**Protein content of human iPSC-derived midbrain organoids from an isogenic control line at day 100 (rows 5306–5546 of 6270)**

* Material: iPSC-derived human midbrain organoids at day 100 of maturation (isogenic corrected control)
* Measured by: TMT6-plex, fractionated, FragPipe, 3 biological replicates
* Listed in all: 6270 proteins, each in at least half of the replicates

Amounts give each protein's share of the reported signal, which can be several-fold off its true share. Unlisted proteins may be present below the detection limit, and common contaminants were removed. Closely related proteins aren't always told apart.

* Protein BANP (BANP)	9.4 ppm
* Poly(rC)-binding protein 3 (PCBP3)	9.4 ppm
* Plakophilin-4 (PKP4)	9.3 ppm
* Very large A-kinase anchor protein (CRYBG3)	9.3 ppm
* Protein capicua homolog (CIC)	9.3 ppm
* Iron-responsive element-binding protein 2 (IREB2)	9.3 ppm
* Phosphoribosyltransferase domain-containing protein 1 (PRTFDC1)	9.3 ppm
* 7-methylguanosine phosphate-specific 5'-nucleotidase (NT5C3B)	9.3 ppm
* Actin-binding protein WASF1 (WASF1)	9.3 ppm
* Small ribosomal subunit protein mS35 (MRPS35)	9.3 ppm
* Pre-mRNA-processing factor 17 (CDC40)	9.3 ppm
* DnaJ homolog subfamily C member 30, mitochondrial (DNAJC30)	9.3 ppm
* Nucleolar pre-ribosomal-associated protein 1 (URB1)	9.3 ppm
* Dual specificity protein phosphatase 12 (DUSP12)	9.3 ppm
* Four-jointed box protein 1 (FJX1)	9.3 ppm
* Protein O-mannosyl-transferase TMTC4 (TMTC4)	9.2 ppm
* Ubiquitin-conjugating enzyme E2 D3 (UBE2D3)	9.2 ppm
* Transmembrane protein 17 (TMEM17)	9.2 ppm
* DENN domain-containing protein 5B (DENND5B)	9.2 ppm
* Protein NDNF (NDNF)	9.2 ppm
* Suppressor of fused homolog (SUFU)	9.2 ppm
* Sulfhydryl oxidase 2 (QSOX2)	9.2 ppm
* Oxysterol-binding protein-related protein 10 (OSBPL10)	9.2 ppm
* Ephrin type-A receptor 3 (EPHA3)	9.2 ppm
* Protocadherin beta-15 (PCDHB15)	9.2 ppm
* FH1/FH2 domain-containing protein 1 (FHOD1)	9.2 ppm
* Adenosine 5'-monophosphoramidase HINT2 (HINT2)	9.2 ppm
* Cyclin-dependent kinase 6 (CDK6)	9.2 ppm
* Calmodulin-regulated spectrin-associated protein 3 (CAMSAP3)	9.1 ppm
* 6-pyruvoyl tetrahydrobiopterin synthase (PTS)	9.1 ppm
* Netrin-G1 (NTNG1)	9.1 ppm
* Lysophospholipid acyltransferase LPCAT4 (LPCAT4)	9.1 ppm
* BRCA2-interacting transcriptional repressor EMSY (EMSY)	9.1 ppm
* Tetratricopeptide repeat protein 17 (TTC17)	9.1 ppm
* DNA polymerase beta (POLB)	9 ppm
* Tetratricopeptide repeat protein 13 (TTC13)	9 ppm
* F-box only protein 38 (FBXO38)	9 ppm
* Rho guanine nucleotide exchange factor 10-like protein (ARHGEF10L)	9 ppm
* Eukaryotic translation initiation factor 4E transporter (EIF4ENIF1)	9 ppm
* Protein PRRC2B (PRRC2B)	9 ppm
* Autophagy-related protein 13 (ATG13)	9 ppm
* Phosphatidylinositol 4-phosphate 3-kinase C2 domain-containing subunit alpha (PIK3C2A)	8.9 ppm
* Low-density lipoprotein receptor (LDLR)	8.9 ppm
* TAF6-like RNA polymerase II p300/CBP-associated factor-associated factor 65 kDa subunit 6L (TAF6L)	8.9 ppm
* A-kinase anchor protein 1, mitochondrial (AKAP1)	8.9 ppm
* Complex I intermediate-associated protein 30, mitochondrial (NDUFAF1)	8.9 ppm
* Serine/threonine-protein kinase 11-interacting protein (STK11IP)	8.9 ppm
* Ubiquitin-like modifier-activating enzyme 7 (UBA7)	8.9 ppm
* Serine/threonine-protein kinase TAO3 (TAOK3)	8.9 ppm
* Sorting nexin-15 (SNX15)	8.9 ppm
* rRNA-processing protein FCF1 homolog (FCF1)	8.9 ppm
* FAST kinase domain-containing protein 5, mitochondrial (FASTKD5)	8.9 ppm
* Sperm-associated antigen 7 (SPAG7)	8.9 ppm
* P2X purinoceptor 7 (P2RX7)	8.9 ppm
* PHD finger protein 21A (PHF21A)	8.9 ppm
* Protein phosphatase 1 regulatory subunit 3E (PPP1R3E)	8.9 ppm
* Chloride intracellular channel protein 6 (CLIC6)	8.9 ppm
* Cytosolic iron-sulfur assembly component 3 (CIAO3)	8.9 ppm
* Sestrin-3 (SESN3)	8.9 ppm
* U3 small nucleolar ribonucleoprotein protein IMP4 (IMP4)	8.8 ppm
* Myocardin-related transcription factor B (MRTFB)	8.8 ppm
* STING ER exit protein (STEEP1)	8.8 ppm
* U3 small nucleolar RNA-associated protein 18 homolog (UTP18)	8.8 ppm
* Glutathione S-transferase theta-1 (GSTT1)	8.8 ppm
* Intersectin-2 (ITSN2)	8.8 ppm
* Membrane-associated guanylate kinase, WW and PDZ domain-containing protein 3 (MAGI3)	8.8 ppm
* Ubiquitin carboxyl-terminal hydrolase 34 (USP34)	8.8 ppm
* Sclerostin domain-containing protein 1 (SOSTDC1)	8.8 ppm
* Astrotactin-1 (ASTN1)	8.7 ppm
* Solute carrier family 15 member 4 (SLC15A4)	8.7 ppm
* Importin-8 (IPO8)	8.7 ppm
* Neuron navigator 3 (NAV3)	8.7 ppm
* Lysyl oxidase homolog 4 (LOXL4)	8.7 ppm
* Pseudouridylate synthase 7 homolog (PUS7)	8.7 ppm
* Putative heat shock protein HSP 90-alpha A4 (HSP90AA4P)	8.7 ppm
* Protein SAAL1 (SAAL1)	8.7 ppm
* Structural maintenance of chromosomes protein 6 (SMC6)	8.7 ppm
* Kinesin-associated protein 3 (KIFAP3)	8.7 ppm
* Osmosensitive cation channel TMEM63C (TMEM63C)	8.7 ppm
* DNA repair endonuclease XPF (ERCC4)	8.7 ppm
* rRNA-processing protein UTP23 homolog (UTP23)	8.7 ppm
* Reticulon-4 receptor-like 2 (RTN4RL2)	8.7 ppm
* Nucleoporin NDC1 (NDC1)	8.7 ppm
* Layilin (LAYN)	8.7 ppm
* bMERB domain-containing protein 1 (BMERB1)	8.7 ppm
* Kelch-like protein 26 (KLHL26)	8.7 ppm
* Carnosine synthase 1 (CARNS1)	8.7 ppm
* Retinitis pigmentosa 9 protein (RP9)	8.6 ppm
* Double-stranded RNA-specific editase 1 (ADARB1)	8.6 ppm
* Regulator of MON1-CCZ1 complex (RMC1)	8.6 ppm
* Ubiquitin-conjugating enzyme E2 R1 (CDC34)	8.6 ppm
* Mediator of RNA polymerase II transcription subunit 17 (MED17)	8.6 ppm
* Angiopoietin-related protein 4 (ANGPTL4)	8.6 ppm
* F-BAR and double SH3 domains protein 2 (FCHSD2)	8.6 ppm
* Protein HIRA (HIRA)	8.6 ppm
* NTF2-related export protein 1 (NXT1)	8.6 ppm
* Carbohydrate sulfotransferase 11 (CHST11)	8.6 ppm
* Transmembrane and ubiquitin-like domain-containing protein 1 (TMUB1)	8.6 ppm
* Sesquipedalian-1 (PHETA1)	8.6 ppm
* Divergent protein kinase domain 1A (DIPK1A)	8.6 ppm
* Large ribosomal subunit protein uL15m (MRPL15)	8.6 ppm
* Calcium-binding and coiled-coil domain-containing protein 1 (CALCOCO1)	8.6 ppm
* TGF-beta-activated kinase 1 and MAP3K7-binding protein 3 (TAB3)	8.5 ppm
* Complement C1q tumor necrosis factor-related protein 5 (C1QTNF5)	8.5 ppm
* Tetratricopeptide repeat protein 39B (TTC39B)	8.5 ppm
* Protein N-terminal asparagine amidohydrolase (NTAN1)	8.5 ppm
* Follistatin (FST)	8.5 ppm
* Lymphocyte antigen 6H (LY6H)	8.5 ppm
* Coiled-coil domain-containing protein 3 (CCDC3)	8.5 ppm
* UPF0598 protein C8orf82 (C8orf82)	8.5 ppm
* Myosin-15 (MYH15)	8.5 ppm
* Proliferation marker protein Ki-67 (MKI67)	8.5 ppm
* Protein lifeguard 2 (FAIM2)	8.5 ppm
* Transforming growth factor beta-3 proprotein (TGFB3)	8.4 ppm
* HMG box transcription factor BBX (BBX)	8.4 ppm
* Xaa-Pro aminopeptidase 3 (XPNPEP3)	8.4 ppm
* Acetyl-coenzyme A transporter 1 (SLC33A1)	8.4 ppm
* Angiomotin-like protein 1 (AMOTL1)	8.4 ppm
* Dedicator of cytokinesis protein 3 (DOCK3)	8.4 ppm
* SH3 domain-binding glutamic acid-rich protein (SH3BGR)	8.4 ppm
* Ferry endosomal RAB5 effector complex subunit 3 (FERRY3)	8.4 ppm
* Cilia- and flagella-associated protein 410 (CFAP410)	8.4 ppm
* Galactose-1-phosphate uridylyltransferase (GALT)	8.4 ppm
* 5'-AMP-activated protein kinase subunit beta-2 (PRKAB2)	8.4 ppm
* Zinc finger protein 362 (ZNF362)	8.3 ppm
* Receptor-type tyrosine-protein phosphatase epsilon (PTPRE)	8.3 ppm
* E3 ubiquitin-protein ligase NRDP1 (RNF41)	8.3 ppm
* Stathmin-2 (STMN2)	8.3 ppm
* Ribokinase (RBKS)	8.3 ppm
* E3 ubiquitin-protein ligase PPP1R11 (PPP1R11)	8.3 ppm
* RNA polymerase II subunit A C-terminal domain phosphatase SSU72 (SSU72)	8.3 ppm
* Negative elongation factor A (NELFA)	8.3 ppm
* Peroxisomal membrane protein 11B (PEX11B)	8.2 ppm
* Acyl-CoA 6-desaturase (FADS2)	8.2 ppm
* Protein S100-P (S100P)	8.2 ppm
* Protein TANC1 (TANC1)	8.2 ppm
* Netrin-G2 (NTNG2)	8.2 ppm
* Golgi SNAP receptor complex member 2 (GOSR2)	8.2 ppm
* Zinc finger TRAF-type-containing protein 1 (ZFTRAF1)	8.2 ppm
* Protein MANBAL (MANBAL)	8.2 ppm
* Kinesin-like protein KIF11 (KIF11)	8.2 ppm
* LIM domain-containing protein 1 (LIMD1)	8.2 ppm
* Solute carrier family 22 member 17 (SLC22A17)	8.2 ppm
* DGAT1/2-independent enzyme synthesizing storage lipids (TMEM68)	8.2 ppm
* Protein FRA10AC1 (FRA10AC1)	8.2 ppm
* Sodium channel protein type 2 subunit alpha (SCN2A)	8.2 ppm
* DEP domain-containing mTOR-interacting protein (DEPTOR)	8.1 ppm
* Atrial natriuretic peptide receptor 2 (NPR2)	8.1 ppm
* Arfaptin-2 (ARFIP2)	8.1 ppm
* Death domain-associated protein 6 (DAXX)	8.1 ppm
* DNA ligase 1 (LIG1)	8.1 ppm
* DNA dC->dU-editing enzyme APOBEC-3F (APOBEC3F)	8.1 ppm
* TBC1 domain family member 10A (TBC1D10A)	8.1 ppm
* Peroxisome biogenesis factor 10 (PEX10)	8.1 ppm
* [Pyruvate dehydrogenase (acetyl-transferring)] kinase isozyme 2, mitochondrial (PDK2)	8.1 ppm
* Lipase maturation factor 1 (LMF1)	8.1 ppm
* COUP transcription factor 1 (NR2F1)	8 ppm
* Integrin alpha-2 (ITGA2)	8 ppm
* Ubiquitin-like protein NEDD8 (NEDD8)	8 ppm
* mRNA-decapping enzyme 1A (DCP1A)	8 ppm
* Serine/threonine-protein kinase TAO2 (TAOK2)	8 ppm
* Intraflagellar transport protein 70A (IFT70A)	8 ppm
* WW domain-containing adapter protein with coiled-coil (WAC)	8 ppm
* Presenilin-associated rhomboid-like protein, mitochondrial (PARL)	8 ppm
* Solute carrier family 35 member E1 (SLC35E1)	8 ppm
* 3-hydroxyanthranilate 3,4-dioxygenase (HAAO)	8 ppm
* Rab proteins geranylgeranyltransferase component A 2 (CHML)	8 ppm
* Kelch repeat and BTB domain-containing protein 6 (KBTBD6)	8 ppm
* Microtubule cross-linking factor 1 (MTCL1)	8 ppm
* Synergin gamma (SYNRG)	8 ppm
* Docking protein 1 (DOK1)	8 ppm
* Integrator complex subunit 8 (INTS8)	7.9 ppm
* Kelch-like protein 14 (KLHL14)	7.9 ppm
* Centrosomal protein of 135 kDa (CEP135)	7.9 ppm
* ATP-binding cassette sub-family C member 4 (ABCC4)	7.9 ppm
* Intermembrane lipid transfer protein VPS13D (VPS13D)	7.9 ppm
* Katanin p80 WD40 repeat-containing subunit B1 (KATNB1)	7.9 ppm
* Ribonucleoside-diphosphate reductase subunit M2 (RRM2)	7.9 ppm
* Protein Smaug homolog 2 (SAMD4B)	7.9 ppm
* ATP synthase mitochondrial F1 complex assembly factor 2 (ATPAF2)	7.9 ppm
* Galactosylceramide sulfotransferase (GAL3ST1)	7.9 ppm
* Tumor necrosis factor alpha-induced protein 8-like protein 3 (TNFAIP8L3)	7.9 ppm
* Sushi domain-containing protein 5 (SUSD5)	7.9 ppm
* Stromal interaction molecule 2 (STIM2)	7.9 ppm
* Oxysterol-binding protein-related protein 5 (OSBPL5)	7.9 ppm
* General transcription and DNA repair factor IIH helicase/translocase subunit XPB (ERCC3)	7.9 ppm
* Golgin subfamily A member 1 (GOLGA1)	7.8 ppm
* Transcription factor COE1 (EBF1)	7.8 ppm
* High mobility group nucleosome-binding domain-containing protein 5 (HMGN5)	7.8 ppm
* Bone morphogenetic protein receptor type-2 (BMPR2)	7.8 ppm
* Pumilio homolog 2 (PUM2)	7.8 ppm
* Acylphosphatase-1 (ACYP1)	7.8 ppm
* Dimethyladenosine transferase (DIMT1)	7.8 ppm
* Protein FAM107B (FAM107B)	7.8 ppm
* Cytosolic 5'-nucleotidase 3A (NT5C3A)	7.8 ppm
* WD repeat-containing protein 54 (WDR54)	7.8 ppm
* DNA-directed RNA polymerase III subunit RPC4 (POLR3D)	7.8 ppm
* E3 ubiquitin-protein ligase UHRF2 (UHRF2)	7.8 ppm
* Protein MAK16 homolog (MAK16)	7.8 ppm
* Flap endonuclease 1 (FEN1)	7.8 ppm
* Nucleoporin Nup43 (NUP43)	7.7 ppm
* tRNA N(3)-cytidine methyltransferase METTL2B (METTL2B)	7.7 ppm
* Histone deacetylase complex subunit SAP30 (SAP30)	7.7 ppm
* Protein FAM171A1 (FAM171A1)	7.7 ppm
* Protein DENND6A (DENND6A)	7.7 ppm
* RNA-binding protein with serine-rich domain 1 (RNPS1)	7.7 ppm
* Syntaxin-8 (STX8)	7.6 ppm
* 14-3-3 protein sigma (SFN)	7.6 ppm
* Rap guanine nucleotide exchange factor 1 (RAPGEF1)	7.6 ppm
* General transcription factor IIH subunit 1 (GTF2H1)	7.6 ppm
* WD repeat domain phosphoinositide-interacting protein 4 (WDR45)	7.6 ppm
* Ubiquitin-associated protein 2 (UBAP2)	7.6 ppm
* Tetraspanin-15 (TSPAN15)	7.6 ppm
* Alpha-ketoglutarate dehydrogenase component 4 (KGD4)	7.6 ppm
* Dystrobrevin alpha (DTNA)	7.6 ppm
* ADP-ribosylation factor-related protein 1 (ARFRP1)	7.6 ppm
* Beta-galactoside alpha-2,6-sialyltransferase 1 (ST6GAL1)	7.6 ppm
* Proline-rich transmembrane protein 2 (PRRT2)	7.6 ppm
* Plasma membrane calcium-transporting ATPase 2 (ATP2B2)	7.6 ppm
* ATP synthase subunit s, mitochondrial (DMAC2L)	7.6 ppm
* Amine oxidase [flavin-containing] A (MAOA)	7.5 ppm
* LYR motif-containing protein 1 (LYRM1)	7.5 ppm
* AarF domain-containing protein kinase 1 (ADCK1)	7.5 ppm
* Inhibitor of nuclear factor kappa-B kinase subunit alpha (CHUK)	7.5 ppm
* DmX-like protein 1 (DMXL1)	7.5 ppm
* Protein JTB (JTB)	7.5 ppm
* Ras-related protein Rab-28 (RAB28)	7.5 ppm
* RNA-binding protein 33 (RBM33)	7.5 ppm
* Neutral ceramidase (ASAH2)	7.5 ppm
* DNA-directed RNA polymerase II subunit RPB7 (POLR2G)	7.4 ppm
* Transcription factor SOX-6 (SOX6)	7.4 ppm
* Tudor-interacting repair regulator protein (NUDT16L1)	7.4 ppm
* Myogenesis-regulating glycosidase (MYORG)	7.4 ppm
* Serine/threonine-protein kinase WNK2 (WNK2)	7.4 ppm
* Angiopoietin-related protein 1 (ANGPTL1)	7.4 ppm
* Guanine nucleotide exchange factor subunit RIC1 (RIC1)	7.4 ppm
* Putative heat shock protein HSP 90-beta 4 (HSP90AB4P)	7.4 ppm
* Kinesin-like protein KIF7 (KIF7)	7.4 ppm
* Sarcospan (SSPN)	7.4 ppm
* HLA class I histocompatibility antigen, alpha chain E (HLA-E)	7.4 ppm
* Integrator complex subunit 10 (INTS10)	7.4 ppm